LOC100911132 (Protein LOC100911132) in Rattus norvegicus

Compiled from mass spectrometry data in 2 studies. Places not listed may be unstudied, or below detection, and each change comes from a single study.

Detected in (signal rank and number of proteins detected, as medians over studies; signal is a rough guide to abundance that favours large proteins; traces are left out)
PC12 cells: #960 of 3600 (1 study)

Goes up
thapsigargin 200 nM (16 h) vs untreated — rat INS-1E insulinoma cells — 3.8-fold (n=2)
thapsigargin 200 nM (24 h) vs untreated — rat INS-1E insulinoma cells — 3.1-fold (n=2)